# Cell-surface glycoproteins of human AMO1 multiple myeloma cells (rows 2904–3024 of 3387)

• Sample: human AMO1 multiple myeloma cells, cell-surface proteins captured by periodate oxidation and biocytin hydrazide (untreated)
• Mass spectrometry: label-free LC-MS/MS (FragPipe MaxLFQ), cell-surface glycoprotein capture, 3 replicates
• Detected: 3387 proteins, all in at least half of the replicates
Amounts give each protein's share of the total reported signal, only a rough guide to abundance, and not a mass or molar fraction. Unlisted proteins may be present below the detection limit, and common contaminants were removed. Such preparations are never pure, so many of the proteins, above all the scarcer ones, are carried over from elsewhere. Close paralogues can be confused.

{"Rank": 2904, "Symbol": "CBL", "Protein": "E3 ubiquitin-protein ligase CBL", "Amount (ppm)": 47, "Found in": "2/3"}
{"Rank": 2905, "Symbol": "SHPK", "Protein": "Sedoheptulokinase", "Amount (ppm)": 47, "Found in": "3/3"}
{"Rank": 2906, "Symbol": "SLITRK2", "Protein": "SLIT and NTRK-like protein 2", "Amount (ppm)": 47, "Found in": "3/3"}
{"Rank": 2907, "Symbol": "PPID", "Protein": "Peptidyl-prolyl cis-trans isomerase D", "Amount (ppm)": 47, "Found in": "3/3"}
{"Rank": 2908, "Symbol": "STX11", "Protein": "Syntaxin-11", "Amount (ppm)": 47, "Found in": "2/3"}
{"Rank": 2909, "Symbol": "FCGRT", "Protein": "IgG receptor FcRn large subunit p51", "Amount (ppm)": 47, "Found in": "3/3"}
{"Rank": 2910, "Symbol": "PRPS2", "Protein": "Ribose-phosphate pyrophosphokinase 2", "Amount (ppm)": 47, "Found in": "2/3"}
{"Rank": 2911, "Symbol": "CPSF1", "Protein": "Cleavage and polyadenylation specificity factor subunit 1", "Amount (ppm)": 47, "Found in": "3/3"}
{"Rank": 2912, "Symbol": "AKAP10", "Protein": "A-kinase anchor protein 10, mitochondrial", "Amount (ppm)": 47, "Found in": "3/3"}
{"Rank": 2913, "Symbol": "MRPL2", "Protein": "Large ribosomal subunit protein uL2m", "Amount (ppm)": 47, "Found in": "2/3"}
{"Rank": 2914, "Symbol": "RPP38", "Protein": "Ribonuclease P protein subunit p38", "Amount (ppm)": 47, "Found in": "3/3"}
{"Rank": 2915, "Symbol": "TAFAZZIN", "Protein": "Tafazzin", "Amount (ppm)": 46, "Found in": "3/3"}
{"Rank": 2916, "Symbol": "TELO2", "Protein": "Telomere length regulation protein TEL2 homolog", "Amount (ppm)": 46, "Found in": "3/3"}
{"Rank": 2917, "Symbol": "KIAA0319L", "Protein": "Dyslexia-associated protein KIAA0319-like protein", "Amount (ppm)": 46, "Found in": "3/3"}
{"Rank": 2918, "Symbol": "CASK", "Protein": "Peripheral plasma membrane protein CASK", "Amount (ppm)": 46, "Found in": "3/3"}
{"Rank": 2919, "Symbol": "SMARCAD1", "Protein": "SWI/SNF-related matrix-associated actin-dependent regulator of chromatin subfamily A containing DEAD/H box 1", "Amount (ppm)": 46, "Found in": "3/3"}
{"Rank": 2920, "Symbol": "RELCH", "Protein": "RAB11-binding protein RELCH", "Amount (ppm)": 46, "Found in": "3/3"}
{"Rank": 2921, "Symbol": "DHX16", "Protein": "Pre-mRNA-splicing factor ATP-dependent RNA helicase DHX16", "Amount (ppm)": 46, "Found in": "3/3"}
{"Rank": 2922, "Symbol": "AKAP17A", "Protein": "A-kinase anchor protein 17A", "Amount (ppm)": 46, "Found in": "3/3"}
{"Rank": 2923, "Symbol": "NLRP2", "Protein": "NACHT, LRR and PYD domains-containing protein 2", "Amount (ppm)": 46, "Found in": "3/3"}
{"Rank": 2924, "Symbol": "PPP1R10", "Protein": "Serine/threonine-protein phosphatase 1 regulatory subunit 10", "Amount (ppm)": 46, "Found in": "3/3"}
{"Rank": 2925, "Symbol": "PRRC2C", "Protein": "Protein PRRC2C", "Amount (ppm)": 46, "Found in": "3/3"}
{"Rank": 2926, "Symbol": "CLN3", "Protein": "Battenin", "Amount (ppm)": 46, "Found in": "3/3"}
{"Rank": 2927, "Symbol": "MAGEA1", "Protein": "Melanoma-associated antigen 1", "Amount (ppm)": 46, "Found in": "3/3"}
{"Rank": 2928, "Symbol": "DHX38", "Protein": "Pre-mRNA-splicing factor ATP-dependent RNA helicase PRP16", "Amount (ppm)": 46, "Found in": "3/3"}
{"Rank": 2929, "Symbol": "SUGT1", "Protein": "Protein SGT1 homolog", "Amount (ppm)": 46, "Found in": "3/3"}
{"Rank": 2930, "Symbol": "PRKAR1A", "Protein": "cAMP-dependent protein kinase type I-alpha regulatory subunit", "Amount (ppm)": 45, "Found in": "3/3"}
{"Rank": 2931, "Symbol": "SETD1A", "Protein": "Histone-lysine N-methyltransferase SETD1A", "Amount (ppm)": 45, "Found in": "3/3"}
{"Rank": 2932, "Symbol": "ZZEF1", "Protein": "Zinc finger ZZ-type and EF-hand domain-containing protein 1", "Amount (ppm)": 45, "Found in": "3/3"}
{"Rank": 2933, "Symbol": "RSF1", "Protein": "Remodeling and spacing factor 1", "Amount (ppm)": 45, "Found in": "3/3"}
{"Rank": 2934, "Symbol": "ADSL", "Protein": "Adenylosuccinate lyase", "Amount (ppm)": 45, "Found in": "3/3"}
{"Rank": 2935, "Symbol": "TRMT61B", "Protein": "tRNA (adenine(58)-N(1))-methyltransferase, mitochondrial", "Amount (ppm)": 45, "Found in": "3/3"}
{"Rank": 2936, "Symbol": "RCSD1", "Protein": "CapZ-interacting protein", "Amount (ppm)": 45, "Found in": "3/3"}
{"Rank": 2937, "Symbol": "NAA30", "Protein": "N-alpha-acetyltransferase 30", "Amount (ppm)": 45, "Found in": "3/3"}
{"Rank": 2938, "Symbol": "DHCR24", "Protein": "Delta(24)-sterol reductase", "Amount (ppm)": 45, "Found in": "3/3"}
{"Rank": 2939, "Symbol": "LRRC14B", "Protein": "Leucine-rich repeat-containing protein 14B", "Amount (ppm)": 45, "Found in": "3/3"}
{"Rank": 2940, "Symbol": "LPGAT1", "Protein": "Acyl-CoA:lysophosphatidylglycerol acyltransferase 1", "Amount (ppm)": 45, "Found in": "3/3"}
{"Rank": 2941, "Symbol": "NCAPG2", "Protein": "Condensin-2 complex subunit G2", "Amount (ppm)": 45, "Found in": "3/3"}
{"Rank": 2942, "Symbol": "LYPLA1", "Protein": "Acyl-protein thioesterase 1", "Amount (ppm)": 45, "Found in": "2/3"}
{"Rank": 2943, "Symbol": "USP11", "Protein": "Ubiquitin carboxyl-terminal hydrolase 11", "Amount (ppm)": 45, "Found in": "2/3"}
{"Rank": 2944, "Symbol": "MRPL14", "Protein": "Large ribosomal subunit protein uL14m", "Amount (ppm)": 45, "Found in": "3/3"}
{"Rank": 2945, "Symbol": "HLA-DMB", "Protein": "HLA class II histocompatibility antigen, DM beta chain", "Amount (ppm)": 45, "Found in": "3/3"}
{"Rank": 2946, "Symbol": "PGM1", "Protein": "Phosphoglucomutase-1", "Amount (ppm)": 45, "Found in": "3/3"}
{"Rank": 2947, "Symbol": "PSMB5", "Protein": "Proteasome subunit beta type-5", "Amount (ppm)": 45, "Found in": "3/3"}
{"Rank": 2948, "Symbol": "GATB", "Protein": "Glutamyl-tRNA(Gln) amidotransferase subunit B, mitochondrial", "Amount (ppm)": 45, "Found in": "3/3"}
{"Rank": 2949, "Symbol": "PPP1R7", "Protein": "Protein phosphatase 1 regulatory subunit 7", "Amount (ppm)": 45, "Found in": "3/3"}
{"Rank": 2950, "Symbol": "PTCD1", "Protein": "Pentatricopeptide repeat-containing protein 1, mitochondrial", "Amount (ppm)": 45, "Found in": "3/3"}
{"Rank": 2951, "Symbol": "HECTD4", "Protein": "Probable E3 ubiquitin-protein ligase HECTD4", "Amount (ppm)": 45, "Found in": "2/3"}
{"Rank": 2952, "Symbol": "GNPTAB", "Protein": "N-acetylglucosamine-1-phosphotransferase subunits alpha/beta", "Amount (ppm)": 45, "Found in": "3/3"}
{"Rank": 2953, "Symbol": "EMD", "Protein": "Emerin", "Amount (ppm)": 45, "Found in": "3/3"}
{"Rank": 2954, "Symbol": "VPS39", "Protein": "Vam6/Vps39-like protein", "Amount (ppm)": 45, "Found in": "3/3"}
{"Rank": 2955, "Symbol": "MTFR1L", "Protein": "Mitochondrial fission regulator 1-like", "Amount (ppm)": 45, "Found in": "2/3"}
{"Rank": 2956, "Symbol": "POU2F1", "Protein": "POU domain, class 2, transcription factor 1", "Amount (ppm)": 45, "Found in": "3/3"}
{"Rank": 2957, "Symbol": "EIF4H", "Protein": "Eukaryotic translation initiation factor 4H", "Amount (ppm)": 44, "Found in": "2/3"}
{"Rank": 2958, "Symbol": "UHRF2", "Protein": "E3 ubiquitin-protein ligase UHRF2", "Amount (ppm)": 44, "Found in": "3/3"}
{"Rank": 2959, "Symbol": "JSRP1", "Protein": "Junctional sarcoplasmic reticulum protein 1", "Amount (ppm)": 44, "Found in": "3/3"}
{"Rank": 2960, "Symbol": "ANO10", "Protein": "Anoctamin-10", "Amount (ppm)": 44, "Found in": "3/3"}
{"Rank": 2961, "Symbol": "AGAP3", "Protein": "Arf-GAP with GTPase, ANK repeat and PH domain-containing protein 3", "Amount (ppm)": 44, "Found in": "3/3"}
{"Rank": 2962, "Symbol": "RUNX3", "Protein": "Runt-related transcription factor 3", "Amount (ppm)": 44, "Found in": "3/3"}
{"Rank": 2963, "Symbol": "UBR3", "Protein": "E3 ubiquitin-protein ligase UBR3", "Amount (ppm)": 44, "Found in": "3/3"}
{"Rank": 2964, "Symbol": "TPT1", "Protein": "Translationally-controlled tumor protein", "Amount (ppm)": 44, "Found in": "2/3"}
{"Rank": 2965, "Symbol": "ZC3H7B", "Protein": "Zinc finger CCCH domain-containing protein 7B", "Amount (ppm)": 44, "Found in": "3/3"}
{"Rank": 2966, "Symbol": "UBR1", "Protein": "E3 ubiquitin-protein ligase UBR1", "Amount (ppm)": 44, "Found in": "3/3"}
{"Rank": 2967, "Symbol": "RAF1", "Protein": "RAF proto-oncogene serine/threonine-protein kinase", "Amount (ppm)": 44, "Found in": "3/3"}
{"Rank": 2968, "Symbol": "SLC17A5", "Protein": "Sialin", "Amount (ppm)": 44, "Found in": "3/3"}
{"Rank": 2969, "Symbol": "ZFC3H1", "Protein": "Zinc finger C3H1 domain-containing protein", "Amount (ppm)": 44, "Found in": "3/3"}
{"Rank": 2970, "Symbol": "GNPAT", "Protein": "Dihydroxyacetone phosphate acyltransferase", "Amount (ppm)": 44, "Found in": "3/3"}
{"Rank": 2971, "Symbol": "IDH1", "Protein": "Isocitrate dehydrogenase [NADP] cytoplasmic", "Amount (ppm)": 44, "Found in": "3/3"}
{"Rank": 2972, "Symbol": "PPIL1", "Protein": "Peptidyl-prolyl cis-trans isomerase-like 1", "Amount (ppm)": 44, "Found in": "3/3"}
{"Rank": 2973, "Symbol": "TEFM", "Protein": "Transcription elongation factor, mitochondrial", "Amount (ppm)": 44, "Found in": "3/3"}
{"Rank": 2974, "Symbol": "GLRX", "Protein": "Glutaredoxin-1", "Amount (ppm)": 44, "Found in": "2/3"}
{"Rank": 2975, "Symbol": "GEMIN4", "Protein": "Gem-associated protein 4", "Amount (ppm)": 44, "Found in": "3/3"}
{"Rank": 2976, "Symbol": "COQ6", "Protein": "Ubiquinone biosynthesis monooxygenase COQ6, mitochondrial", "Amount (ppm)": 44, "Found in": "3/3"}
{"Rank": 2977, "Symbol": "ADORA2A", "Protein": "Adenosine receptor A2a", "Amount (ppm)": 44, "Found in": "2/3"}
{"Rank": 2978, "Symbol": "NLN", "Protein": "Neurolysin, mitochondrial", "Amount (ppm)": 44, "Found in": "3/3"}
{"Rank": 2979, "Symbol": "RABGAP1", "Protein": "Rab GTPase-activating protein 1", "Amount (ppm)": 44, "Found in": "3/3"}
{"Rank": 2980, "Symbol": "CLCN3", "Protein": "H(+)/Cl(-) exchange transporter 3", "Amount (ppm)": 44, "Found in": "3/3"}
{"Rank": 2981, "Symbol": "PSAT1", "Protein": "Phosphoserine aminotransferase", "Amount (ppm)": 43, "Found in": "3/3"}
{"Rank": 2982, "Symbol": "ACTN1", "Protein": "Alpha-actinin-1", "Amount (ppm)": 43, "Found in": "3/3"}
{"Rank": 2983, "Symbol": "INTS13", "Protein": "Integrator complex subunit 13", "Amount (ppm)": 43, "Found in": "2/3"}
{"Rank": 2984, "Symbol": "COG8", "Protein": "Conserved oligomeric Golgi complex subunit 8", "Amount (ppm)": 43, "Found in": "3/3"}
{"Rank": 2985, "Symbol": "Q6ZSR9", "Protein": "Uncharacterized protein FLJ45252", "Amount (ppm)": 43, "Found in": "2/3"}
{"Rank": 2986, "Symbol": "ARIH2", "Protein": "E3 ubiquitin-protein ligase ARIH2", "Amount (ppm)": 43, "Found in": "3/3"}
{"Rank": 2987, "Symbol": "RPRD1A", "Protein": "Regulation of nuclear pre-mRNA domain-containing protein 1A", "Amount (ppm)": 43, "Found in": "3/3"}
{"Rank": 2988, "Symbol": "IDH3G", "Protein": "Isocitrate dehydrogenase [NAD] subunit gamma, mitochondrial", "Amount (ppm)": 43, "Found in": "3/3"}
{"Rank": 2989, "Symbol": "RABL6", "Protein": "Rab-like protein 6", "Amount (ppm)": 43, "Found in": "3/3"}
{"Rank": 2990, "Symbol": "NUBPL", "Protein": "Iron-sulfur cluster transfer protein NUBPL", "Amount (ppm)": 43, "Found in": "3/3"}
{"Rank": 2991, "Symbol": "AARS2", "Protein": "Alanine--tRNA ligase, mitochondrial", "Amount (ppm)": 43, "Found in": "3/3"}
{"Rank": 2992, "Symbol": "BRD9", "Protein": "Bromodomain-containing protein 9", "Amount (ppm)": 43, "Found in": "3/3"}
{"Rank": 2993, "Symbol": "TUT1", "Protein": "Speckle targeted PIP5K1A-regulated poly(A) polymerase", "Amount (ppm)": 43, "Found in": "3/3"}
{"Rank": 2994, "Symbol": "NAA16", "Protein": "N-alpha-acetyltransferase 16, NatA auxiliary subunit", "Amount (ppm)": 43, "Found in": "3/3"}
{"Rank": 2995, "Symbol": "INTS11", "Protein": "Integrator complex subunit 11", "Amount (ppm)": 43, "Found in": "3/3"}
{"Rank": 2996, "Symbol": "RPA2", "Protein": "Replication protein A 32 kDa subunit", "Amount (ppm)": 43, "Found in": "2/3"}
{"Rank": 2997, "Symbol": "NUB1", "Protein": "NEDD8 ultimate buster 1", "Amount (ppm)": 43, "Found in": "3/3"}
{"Rank": 2998, "Symbol": "PKN1", "Protein": "Serine/threonine-protein kinase N1", "Amount (ppm)": 43, "Found in": "3/3"}
{"Rank": 2999, "Symbol": "RBM19", "Protein": "Probable RNA-binding protein 19", "Amount (ppm)": 43, "Found in": "3/3"}
{"Rank": 3000, "Symbol": "VPS26C", "Protein": "Vacuolar protein sorting-associated protein 26C", "Amount (ppm)": 42, "Found in": "3/3"}
{"Rank": 3001, "Symbol": "SLCO3A1", "Protein": "Solute carrier organic anion transporter family member 3A1", "Amount (ppm)": 42, "Found in": "2/3"}
{"Rank": 3002, "Symbol": "NCDN", "Protein": "Neurochondrin", "Amount (ppm)": 42, "Found in": "3/3"}
{"Rank": 3003, "Symbol": "UGT8", "Protein": "2-hydroxyacylsphingosine 1-beta-galactosyltransferase", "Amount (ppm)": 42, "Found in": "3/3"}
{"Rank": 3004, "Symbol": "GAK", "Protein": "Cyclin-G-associated kinase", "Amount (ppm)": 42, "Found in": "3/3"}
{"Rank": 3005, "Symbol": "ASAP1", "Protein": "Arf-GAP with SH3 domain, ANK repeat and PH domain-containing protein 1", "Amount (ppm)": 42, "Found in": "3/3"}
{"Rank": 3006, "Symbol": "SCYL3", "Protein": "Protein-associating with the carboxyl-terminal domain of ezrin", "Amount (ppm)": 42, "Found in": "3/3"}
{"Rank": 3007, "Symbol": "CDC16", "Protein": "Cell division cycle protein 16 homolog", "Amount (ppm)": 42, "Found in": "3/3"}
{"Rank": 3008, "Symbol": "MPI", "Protein": "Mannose-6-phosphate isomerase", "Amount (ppm)": 42, "Found in": "3/3"}
{"Rank": 3009, "Symbol": "MMAB", "Protein": "Corrinoid adenosyltransferase MMAB", "Amount (ppm)": 42, "Found in": "2/3"}
{"Rank": 3010, "Symbol": "PDE12", "Protein": "2',5'-phosphodiesterase 12", "Amount (ppm)": 42, "Found in": "3/3"}
{"Rank": 3011, "Symbol": "WDR46", "Protein": "WD repeat-containing protein 46", "Amount (ppm)": 42, "Found in": "2/3"}
{"Rank": 3012, "Symbol": "PITPNB", "Protein": "Phosphatidylinositol transfer protein beta isoform", "Amount (ppm)": 42, "Found in": "2/3"}
{"Rank": 3013, "Symbol": "CLIC2", "Protein": "Chloride intracellular channel protein 2", "Amount (ppm)": 42, "Found in": "3/3"}
{"Rank": 3014, "Symbol": "SLC25A26", "Protein": "Mitochondrial S-adenosylmethionine carrier protein", "Amount (ppm)": 42, "Found in": "3/3"}
{"Rank": 3015, "Symbol": "POLR2I", "Protein": "DNA-directed RNA polymerase II subunit RPB9", "Amount (ppm)": 42, "Found in": "2/3"}
{"Rank": 3016, "Symbol": "PPIE", "Protein": "Peptidyl-prolyl cis-trans isomerase E", "Amount (ppm)": 42, "Found in": "2/3"}
{"Rank": 3017, "Symbol": "POLG2", "Protein": "DNA polymerase subunit gamma-2", "Amount (ppm)": 42, "Found in": "3/3"}
{"Rank": 3018, "Symbol": "ANXA4", "Protein": "Annexin A4", "Amount (ppm)": 42, "Found in": "2/3"}
{"Rank": 3019, "Symbol": "ATG7", "Protein": "Ubiquitin-like modifier-activating enzyme ATG7", "Amount (ppm)": 41, "Found in": "3/3"}
{"Rank": 3020, "Symbol": "KIFBP", "Protein": "KIF-binding protein", "Amount (ppm)": 41, "Found in": "2/3"}
{"Rank": 3021, "Symbol": "GNL3L", "Protein": "Guanine nucleotide-binding protein-like 3-like protein", "Amount (ppm)": 41, "Found in": "3/3"}
{"Rank": 3022, "Symbol": "ESD", "Protein": "S-formylglutathione hydrolase", "Amount (ppm)": 41, "Found in": "3/3"}
{"Rank": 3023, "Symbol": "PARVB", "Protein": "Beta-parvin", "Amount (ppm)": 41, "Found in": "2/3"}
{"Rank": 3024, "Symbol": "NMT1", "Protein": "Glycylpeptide N-tetradecanoyltransferase 1", "Amount (ppm)": 41, "Found in": "3/3"}